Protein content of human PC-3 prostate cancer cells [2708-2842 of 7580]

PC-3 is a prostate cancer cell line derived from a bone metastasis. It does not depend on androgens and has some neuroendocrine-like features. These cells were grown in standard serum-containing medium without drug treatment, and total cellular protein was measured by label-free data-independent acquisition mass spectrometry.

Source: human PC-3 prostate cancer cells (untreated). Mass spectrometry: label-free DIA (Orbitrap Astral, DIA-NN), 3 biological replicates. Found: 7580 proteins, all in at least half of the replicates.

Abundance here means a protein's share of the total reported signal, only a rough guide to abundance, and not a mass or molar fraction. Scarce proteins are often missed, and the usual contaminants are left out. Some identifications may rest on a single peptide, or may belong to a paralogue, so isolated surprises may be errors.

{"rank": 2708, "symbol": "C10orf67", "description": "Uncharacterized protein C10orf67, mitochondrial", "abundance (ppm)": 60}
{"rank": 2709, "symbol": "STRN3", "description": "Striatin-3", "abundance (ppm)": 60}
{"rank": 2710, "symbol": "BABAM1", "description": "BRISC and BRCA1-A complex member 1", "abundance (ppm)": 60}
{"rank": 2711, "symbol": "NOTCH2", "description": "Neurogenic locus notch homolog protein 2", "abundance (ppm)": 60}
{"rank": 2712, "symbol": "NOL11", "description": "Nucleolar protein 11", "abundance (ppm)": 60}
{"rank": 2713, "symbol": "PSPC1", "description": "Paraspeckle component 1", "abundance (ppm)": 60}
{"rank": 2714, "symbol": "ENDOG", "description": "Endonuclease G, mitochondrial", "abundance (ppm)": 60}
{"rank": 2715, "symbol": "FLOT2", "description": "Flotillin-2", "abundance (ppm)": 60}
{"rank": 2716, "symbol": "ARMT1", "description": "Damage-control phosphatase ARMT1", "abundance (ppm)": 60}
{"rank": 2717, "symbol": "CDC42EP1", "description": "Cdc42 effector protein 1", "abundance (ppm)": 60}
{"rank": 2718, "symbol": "PCYT1A", "description": "Choline-phosphate cytidylyltransferase A", "abundance (ppm)": 60}
{"rank": 2719, "symbol": "CDK11B/PTK6/CDK11A", "description": "Cyclin-dependent kinase 11B", "abundance (ppm)": 60}
{"rank": 2720, "symbol": "DDA1", "description": "DET1- and DDB1-associated protein 1", "abundance (ppm)": 60}
{"rank": 2721, "symbol": "RAB9A/RAB9B", "description": "Ras-related protein Rab-9A", "abundance (ppm)": 60}
{"rank": 2722, "symbol": "ABCA3", "description": "Phospholipid-transporting ATPase ABCA3", "abundance (ppm)": 60}
{"rank": 2723, "symbol": "LUZP1", "description": "Leucine zipper protein 1", "abundance (ppm)": 60}
{"rank": 2724, "symbol": "RPP14", "description": "Ribonuclease P protein subunit p14", "abundance (ppm)": 60}
{"rank": 2725, "symbol": "FERMT2/FERMT1", "description": "Fermitin family homolog 2", "abundance (ppm)": 60}
{"rank": 2726, "symbol": "HEXIM1", "description": "Protein HEXIM1", "abundance (ppm)": 60}
{"rank": 2727, "symbol": "CNP", "description": "2',3'-cyclic-nucleotide 3'-phosphodiesterase", "abundance (ppm)": 60}
{"rank": 2728, "symbol": "SAAL1", "description": "Protein SAAL1", "abundance (ppm)": 60}
{"rank": 2729, "symbol": "B4DH07", "description": "Presequence protease, mitochondrial", "abundance (ppm)": 60}
{"rank": 2730, "symbol": "UBE2G2", "description": "Ubiquitin-conjugating enzyme E2 G2", "abundance (ppm)": 60}
{"rank": 2731, "symbol": "LZIC", "description": "Protein LZIC", "abundance (ppm)": 60}
{"rank": 2732, "symbol": "PARG", "description": "Poly(ADP-ribose) glycohydrolase", "abundance (ppm)": 60}
{"rank": 2733, "symbol": "INTS3", "description": "Integrator complex subunit 3", "abundance (ppm)": 60}
{"rank": 2734, "symbol": "PDLIM7", "description": "PDZ and LIM domain protein 7", "abundance (ppm)": 60}
{"rank": 2735, "symbol": "CDK4", "description": "Cyclin-dependent kinase 4", "abundance (ppm)": 60}
{"rank": 2736, "symbol": "DSG2", "description": "Desmoglein-2", "abundance (ppm)": 60}
{"rank": 2737, "symbol": "TMEM41B", "description": "Transmembrane protein 41B", "abundance (ppm)": 60}
{"rank": 2738, "symbol": "PAPSS1", "description": "Bifunctional 3'-phosphoadenosine 5'-phosphosulfate synthase 1", "abundance (ppm)": 59}
{"rank": 2739, "symbol": "LIMS1", "description": "LIM and senescent cell antigen-like-containing domain protein 1", "abundance (ppm)": 59}
{"rank": 2740, "symbol": "NUP88", "description": "Nuclear pore complex protein Nup88", "abundance (ppm)": 59}
{"rank": 2741, "symbol": "PTPN1", "description": "Tyrosine-protein phosphatase non-receptor type 1", "abundance (ppm)": 59}
{"rank": 2742, "symbol": "PHYKPL", "description": "5-phosphohydroxy-L-lysine phospho-lyase", "abundance (ppm)": 59}
{"rank": 2743, "symbol": "BNIP1", "description": "Vesicle transport protein SEC20", "abundance (ppm)": 59}
{"rank": 2744, "symbol": "C11orf54", "description": "Ester hydrolase C11orf54", "abundance (ppm)": 59}
{"rank": 2745, "symbol": "JMJD1C", "description": "Probable JmjC domain-containing histone demethylation protein 2C", "abundance (ppm)": 59}
{"rank": 2746, "symbol": "RALYL", "description": "RNA-binding Raly-like protein", "abundance (ppm)": 59}
{"rank": 2747, "symbol": "WDR18", "description": "WD repeat-containing protein 18", "abundance (ppm)": 59}
{"rank": 2748, "symbol": "OPLAH", "description": "5-oxoprolinase", "abundance (ppm)": 59}
{"rank": 2749, "symbol": "GTF3C2", "description": "General transcription factor 3C polypeptide 2", "abundance (ppm)": 59}
{"rank": 2750, "symbol": "ACYP1", "description": "Acylphosphatase-1", "abundance (ppm)": 59}
{"rank": 2751, "symbol": "NSA2", "description": "Ribosome biogenesis protein NSA2 homolog", "abundance (ppm)": 59}
{"rank": 2752, "symbol": "TBRG4", "description": "FAST kinase domain-containing protein 4", "abundance (ppm)": 59}
{"rank": 2753, "symbol": "CFAP57", "description": "Cilia- and flagella-associated protein 57", "abundance (ppm)": 59}
{"rank": 2754, "symbol": "LRRC20", "description": "Leucine-rich repeat-containing protein 20", "abundance (ppm)": 59}
{"rank": 2755, "symbol": "FHL1", "description": "Four and a half LIM domains protein 1", "abundance (ppm)": 59}
{"rank": 2756, "symbol": "RDH14", "description": "Retinol dehydrogenase 14", "abundance (ppm)": 59}
{"rank": 2757, "symbol": "PUM3", "description": "Pumilio homolog 3", "abundance (ppm)": 59}
{"rank": 2758, "symbol": "QRSL1", "description": "Glutamyl-tRNA(Gln) amidotransferase subunit A, mitochondrial", "abundance (ppm)": 59}
{"rank": 2759, "symbol": "ESYT2", "description": "Extended synaptotagmin-2", "abundance (ppm)": 59}
{"rank": 2760, "symbol": "TBC1D24", "description": "TBC1 domain family member 24", "abundance (ppm)": 59}
{"rank": 2761, "symbol": "SLC38A1", "description": "Sodium-coupled neutral amino acid symporter 1", "abundance (ppm)": 59}
{"rank": 2762, "symbol": "CD276", "description": "CD276 antigen", "abundance (ppm)": 59}
{"rank": 2763, "symbol": "ZNF638", "description": "Zinc finger protein 638", "abundance (ppm)": 59}
{"rank": 2764, "symbol": "MINPP1", "description": "Multiple inositol polyphosphate phosphatase 1", "abundance (ppm)": 59}
{"rank": 2765, "symbol": "ACSS2", "description": "Acetyl-coenzyme A synthetase, cytoplasmic", "abundance (ppm)": 59}
{"rank": 2766, "symbol": "MORF4L2", "description": "Mortality factor 4-like protein 2", "abundance (ppm)": 59}
{"rank": 2767, "symbol": "ZNF644", "description": "Zinc finger protein 644", "abundance (ppm)": 59}
{"rank": 2768, "symbol": "CLCC1", "description": "Chloride channel CLIC-like protein 1", "abundance (ppm)": 59}
{"rank": 2769, "symbol": "ATRX", "description": "Transcriptional regulator ATRX", "abundance (ppm)": 59}
{"rank": 2770, "symbol": "RBM45", "description": "RNA-binding protein 45", "abundance (ppm)": 59}
{"rank": 2771, "symbol": "GINS4", "description": "DNA replication complex GINS protein SLD5", "abundance (ppm)": 59}
{"rank": 2772, "symbol": "SCAF11", "description": "Protein SCAF11", "abundance (ppm)": 58}
{"rank": 2773, "symbol": "PPIG", "description": "Peptidyl-prolyl cis-trans isomerase G", "abundance (ppm)": 58}
{"rank": 2774, "symbol": "DESI1", "description": "Desumoylating isopeptidase 1", "abundance (ppm)": 58}
{"rank": 2775, "symbol": "PKN2", "description": "Serine/threonine-protein kinase N2", "abundance (ppm)": 58}
{"rank": 2776, "symbol": "FAM234A", "description": "Protein FAM234A", "abundance (ppm)": 58}
{"rank": 2777, "symbol": "RAMAC/RAMACL", "description": "RNA guanine-N7 methyltransferase activating subunit", "abundance (ppm)": 58}
{"rank": 2778, "symbol": "IPO11", "description": "Importin-11", "abundance (ppm)": 58}
{"rank": 2779, "symbol": "METTL16", "description": "RNA N(6)-adenosine-methyltransferase METTL16", "abundance (ppm)": 58}
{"rank": 2780, "symbol": "UBE3A", "description": "Ubiquitin-protein ligase E3A", "abundance (ppm)": 58}
{"rank": 2781, "symbol": "DIDO1", "description": "Death-inducer obliterator 1", "abundance (ppm)": 58}
{"rank": 2782, "symbol": "TERF2IP", "description": "Telomeric repeat-binding factor 2-interacting protein 1", "abundance (ppm)": 58}
{"rank": 2783, "symbol": "CBX8", "description": "Chromobox protein homolog 8", "abundance (ppm)": 58}
{"rank": 2784, "symbol": "UBQLN4", "description": "Ubiquilin-4", "abundance (ppm)": 58}
{"rank": 2785, "symbol": "PRKAA1", "description": "5'-AMP-activated protein kinase catalytic subunit alpha-1", "abundance (ppm)": 58}
{"rank": 2786, "symbol": "DNTTIP2", "description": "Deoxynucleotidyltransferase terminal-interacting protein 2", "abundance (ppm)": 58}
{"rank": 2787, "symbol": "DDAH2", "description": "Putative hydrolase DDAH2", "abundance (ppm)": 58}
{"rank": 2788, "symbol": "MON1A", "description": "Vacuolar fusion protein MON1 homolog A", "abundance (ppm)": 58}
{"rank": 2789, "symbol": "DHRS1", "description": "Dehydrogenase/reductase SDR family member 1", "abundance (ppm)": 58}
{"rank": 2790, "symbol": "STAG2/STAG1", "description": "Cohesin subunit SA-2", "abundance (ppm)": 58}
{"rank": 2791, "symbol": "BCL10", "description": "B-cell lymphoma/leukemia 10", "abundance (ppm)": 58}
{"rank": 2792, "symbol": "ACSL4", "description": "Long-chain-fatty-acid--CoA ligase 4", "abundance (ppm)": 58}
{"rank": 2793, "symbol": "ARPC1A", "description": "Actin-related protein 2/3 complex subunit 1A", "abundance (ppm)": 58}
{"rank": 2794, "symbol": "COG3", "description": "Conserved oligomeric Golgi complex subunit 3", "abundance (ppm)": 58}
{"rank": 2795, "symbol": "NAPG", "description": "Gamma-soluble NSF attachment protein", "abundance (ppm)": 58}
{"rank": 2796, "symbol": "MED13L", "description": "Mediator of RNA polymerase II transcription subunit 13-like", "abundance (ppm)": 58}
{"rank": 2797, "symbol": "MMAB", "description": "Corrinoid adenosyltransferase MMAB", "abundance (ppm)": 58}
{"rank": 2798, "symbol": "NOA1", "description": "Nitric oxide-associated protein 1", "abundance (ppm)": 58}
{"rank": 2799, "symbol": "TSPYL1", "description": "Testis-specific Y-encoded-like protein 1", "abundance (ppm)": 58}
{"rank": 2800, "symbol": "TFE3", "description": "Transcription factor E3", "abundance (ppm)": 58}
{"rank": 2801, "symbol": "COMMD9", "description": "COMM domain-containing protein 9", "abundance (ppm)": 58}
{"rank": 2802, "symbol": "MGST3", "description": "Glutathione S-transferase 3, mitochondrial", "abundance (ppm)": 58}
{"rank": 2803, "symbol": "TTC27", "description": "Tetratricopeptide repeat protein 27", "abundance (ppm)": 58}
{"rank": 2804, "symbol": "IFI16", "description": "Gamma-interferon-inducible protein 16", "abundance (ppm)": 58}
{"rank": 2805, "symbol": "SEPTIN10", "description": "Septin-10", "abundance (ppm)": 58}
{"rank": 2806, "symbol": "DNASE2", "description": "Deoxyribonuclease-2-alpha", "abundance (ppm)": 58}
{"rank": 2807, "symbol": "STX4", "description": "Syntaxin-4", "abundance (ppm)": 58}
{"rank": 2808, "symbol": "MUC5B", "description": "Mucin-5B", "abundance (ppm)": 58}
{"rank": 2809, "symbol": "INTS1", "description": "Integrator complex subunit 1", "abundance (ppm)": 57}
{"rank": 2810, "symbol": "EPN1", "description": "Epsin-1", "abundance (ppm)": 57}
{"rank": 2811, "symbol": "HDAC7", "description": "Histone deacetylase 7", "abundance (ppm)": 57}
{"rank": 2812, "symbol": "POLR3A", "description": "DNA-directed RNA polymerase III subunit RPC1", "abundance (ppm)": 57}
{"rank": 2813, "symbol": "HACL1", "description": "2-hydroxyacyl-CoA lyase 1", "abundance (ppm)": 57}
{"rank": 2814, "symbol": "LAMB3", "description": "Laminin subunit beta-3", "abundance (ppm)": 57}
{"rank": 2815, "symbol": "RBM22", "description": "Pre-mRNA-splicing factor RBM22", "abundance (ppm)": 57}
{"rank": 2816, "symbol": "SETD3", "description": "Actin-histidine N-methyltransferase", "abundance (ppm)": 57}
{"rank": 2817, "symbol": "NIBAN1", "description": "Protein Niban 1", "abundance (ppm)": 57}
{"rank": 2818, "symbol": "GPC4", "description": "Glypican-4", "abundance (ppm)": 57}
{"rank": 2819, "symbol": "ADPRS", "description": "ADP-ribosylhydrolase ARH3", "abundance (ppm)": 57}
{"rank": 2820, "symbol": "DRAP1", "description": "Dr1-associated corepressor", "abundance (ppm)": 57}
{"rank": 2821, "symbol": "POLDIP3", "description": "Polymerase delta-interacting protein 3", "abundance (ppm)": 57}
{"rank": 2822, "symbol": "RFC5", "description": "Replication factor C subunit 5", "abundance (ppm)": 57}
{"rank": 2823, "symbol": "PPP2R1B", "description": "Serine/threonine-protein phosphatase 2A 65 kDa regulatory subunit A beta isoform", "abundance (ppm)": 57}
{"rank": 2824, "symbol": "TNRC6A", "description": "Trinucleotide repeat-containing gene 6A protein", "abundance (ppm)": 57}
{"rank": 2825, "symbol": "TRMT5", "description": "tRNA (guanine(37)-N(1))-methyltransferase", "abundance (ppm)": 57}
{"rank": 2826, "symbol": "MOCOS", "description": "Molybdenum cofactor sulfurase", "abundance (ppm)": 57}
{"rank": 2827, "symbol": "PML", "description": "Protein PML", "abundance (ppm)": 57}
{"rank": 2828, "symbol": "WIPF3", "description": "WAS/WASL-interacting protein family member 3", "abundance (ppm)": 57}
{"rank": 2829, "symbol": "OBSCN", "description": "Obscurin", "abundance (ppm)": 57}
{"rank": 2830, "symbol": "KIAA1191", "description": "Putative monooxygenase p33MONOX", "abundance (ppm)": 57}
{"rank": 2831, "symbol": "MRPL20", "description": "Large ribosomal subunit protein bL20m", "abundance (ppm)": 57}
{"rank": 2832, "symbol": "TPPP", "description": "Tubulin polymerization-promoting protein", "abundance (ppm)": 57}
{"rank": 2833, "symbol": "CAST", "description": "Calpastatin", "abundance (ppm)": 57}
{"rank": 2834, "symbol": "SELENOT", "description": "Thioredoxin reductase-like selenoprotein T", "abundance (ppm)": 57}
{"rank": 2835, "symbol": "UTP4", "description": "U3 small nucleolar RNA-associated protein 4 homolog", "abundance (ppm)": 57}
{"rank": 2836, "symbol": "ARID1A", "description": "AT-rich interactive domain-containing protein 1A", "abundance (ppm)": 57}
{"rank": 2837, "symbol": "GNL3L", "description": "Guanine nucleotide-binding protein-like 3-like protein", "abundance (ppm)": 57}
{"rank": 2838, "symbol": "CC2D1A", "description": "Coiled-coil and C2 domain-containing protein 1A", "abundance (ppm)": 57}
{"rank": 2839, "symbol": "GGA3", "description": "ADP-ribosylation factor-binding protein GGA3", "abundance (ppm)": 57}
{"rank": 2840, "symbol": "TRMT61B", "description": "tRNA (adenine(58)-N(1))-methyltransferase, mitochondrial", "abundance (ppm)": 57}
{"rank": 2841, "symbol": "FNTB", "description": "Protein farnesyltransferase subunit beta", "abundance (ppm)": 57}
{"rank": 2842, "symbol": "TXLNG", "description": "Gamma-taxilin", "abundance (ppm)": 57}